# Lipid species in nuclei isolated from RAW 264.7 mouse macrophages

RAW 264.7 mouse macrophage-like cells were treated with vehicle for 24 h and fractionated, and a nuclear fraction was isolated for lipid analysis. The lipids of nuclei come mainly from the nuclear envelope, a double membrane continuous with the endoplasmic reticulum.

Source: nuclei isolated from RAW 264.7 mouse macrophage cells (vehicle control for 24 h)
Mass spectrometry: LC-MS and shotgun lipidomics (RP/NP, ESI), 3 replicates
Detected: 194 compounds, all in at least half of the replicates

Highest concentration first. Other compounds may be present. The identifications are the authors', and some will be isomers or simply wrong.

1. Cholesterol
2. PC 36:2
3. PE 36:2
4. PG 36:2
5. PC 38:0
6. PE 36:1
7. PC 38:6
8. PC 32:1
9. PE 38:4
10. Coenzyme Q9
11. PC 36:1: seen in 2 of 3
12. SM 18:1;O2/16:0
13. PE P-38:4 or PE O-38:5
14. PG 38:3
15. PC 34:1
16. PG 38:2
17. PE 38:3
18. PE 34:1
19. PS 36:1
20. PE O-32:0
21. PS 36:0
22. PE P-38:2 or PE O-38:3
23. PG 36:1
24. PE 38:5
25. PC 42:2
26. PC 38:2
27. PC 42:1
28. PE P-36:1 or PE O-36:2
29. PC 40:7
30. PC 40:6
31. PC 38:1
32. PC 38:5
33. PE 34:2
34. PG 38:4
35. PC O-36:5 or PC P-36:4
36. PE P-36:3 or PE O-36:4
37. PE 38:0
38. PE P-36:4 or PE O-36:5
39. PC 34:2
40. PC 32:0
41. PE P-36:2 or PE O-36:3
42. PC 34:0
43. PG 36:3
44. PC 36:0
45. PE 36:0
46. SM 18:1;O2/24:1
47. PE 36:4
48. PE 36:3
49. PE 40:6
50. PE 40:5
51. PC 38:4
52. PC 40:1
53. PE O-38:2
54. PE 38:2
55. PC 36:3
56. PG 40:7
57. SM 18:1;O2/24:0
58. PC P-36:1 or PC O-36:2
59. PE 38:1
60. PG 40:6
61. PE 40:4
62. PC O-38:5
63. PC 32:2
64. PE O-36:1
65. PS 38:4
66. PE 34:0
67. PS 34:1
68. PA 32:0
69. PS 36:2
70. PG 34:1
71. PG 38:5
72. PC 36:4
73. PE 38:6
74. PG 40:5
75. PS 40:6
76. PG 40:4
77. SM 18:0;O2/16:0
78. PG 34:2
79. PA 34:0
80. PE O-38:1
81. PC P-36:2 or PC O-36:3
82. PA 36:1
83. PG 40:3
84. PS 38:3
85. PG 38:1
86. PS 40:5
87. PE 32:0
88. Coenzyme Q10
89. SM 18:1;O2/22:0
90. PC 40:2
91. PA 36:2
92. PA 34:1
93. Cer 18:1;O2/16:0
94. PC 28:0
95. 6alpha-Hydroxycholestanol
96. PS 38:5
97. PA 38:5
98. PA 30:1
99. PA 40:6: seen in 2 of 3
100. PG 40:2
101. PS 42:4
102. PS 38:2
103. PS 40:4
104. SM 18:1;O2/18:0
105. PG 34:0
106. PS 38:1
107. PC 34:3
108. PA 38:3
109. PS 40:3
110. CL 70:4
111. PS 40:0
112. PA 36:0
113. PS 42:3
114. PS 36:4
115. PS 34:2
116. PG 32:1
117. CL 68:4
118. PI 38:3
119. PA 40:3: seen in 2 of 3
120. PS 34:0
121. PI 38:4
122. CL 70:5
123. 7-Ketocholesterol
124. PS 42:2
125. HexCer 18:1;O2/24:0
126. Cer 18:1;O2/24:1
127. PI 36:2
128. PS 40:2
129. PG 40:8: seen in 2 of 3
130. PA 38:4: seen in 2 of 3
131. HexCer 18:1;O2/16:0
132. 7-Dehydrocholesterol: seen in 2 of 3
133. CL 72:5
134. SM 18:1;O2/20:0
135. PA 34:2
136. PA 32:1: seen in 2 of 3
137. PS 42:1: seen in 2 of 3
138. CL 72:4: seen in 2 of 3
139. Cer 18:1;O2/24:0
140. PI 36:1
141. PI 36:5
142. HexCer 18:1;O2/22:0
143. HexCer 18:1;O2/24:1
144. CL 72:6
145. Cer 18:1;O2/22:0
146. Cer 18:1;O2/18:0
147. PI 38:2
148. CL 68:5
149. PI 34:1
150. PI 38:5
151. CL 66:4
152. 24,25-Epoxycholesterol
153. CL 70:6
154. 27-Hydroxycholesterol
155. 7alpha-Hydroxycholesterol
156. CL 72:7
157. SM 18:1;O2/26:1
158. PI 40:6
159. PI 36:4
160. Dolichol-18
161. PI 40:5
162. Cholestenone
163. CL 66:3
164. SM 18:1;O2/26:0
165. PI 36:0
166. Cer 18:0;O2/16:0
167. Cer 18:1;O2/26:0
168. Cer 18:1;O2/20:0
169. Dolichol-19
170. 4beta-Hydroxycholesterol
171. PI 40:4: seen in 2 of 3
172. 25-Hydroxycholesterol: seen in 2 of 3
173. HexCer 18:1;O2/18:0
174. Cer 18:0;O2/24:1
175. SM 18:0;O2/26:0
176. HexCer 18:1;O2/20:0
177. SM 18:0;O2/26:1: seen in 2 of 3
178. Cer 18:1;O2/26:1
179. Cer 18:0;O2/24:0
180. CL 66:2
181. Cer 18:0;O2/18:0
182. Cer 18:0;O2/26:0
183. Cer 18:0;O2/22:0
184. Cer 18:0;O2/20:0: seen in 2 of 3
185. Dolichol-20
186. HexCer 18:0;O2/16:0
187. HexCer 18:1;O2/26:1
188. HexCer 18:1;O2/26:0
189. Cer 18:0;O2/26:1: seen in 2 of 3
190. HexCer 18:0;O2/24:1: seen in 2 of 3
191. HexCer 18:0;O2/20:0
192. HexCer 18:0;O2/18:0
193. HexCer 18:0;O2/24:0: seen in 2 of 3
194. HexCer 18:0;O2/26:1: seen in 2 of 3

Cholesterol and oleate-containing PC and PE lead the list. Phosphatidylglycerol species and coenzyme Q9 are fairly prominent, which may indicate some carry-over of mitochondrial membranes into this crude nuclear preparation.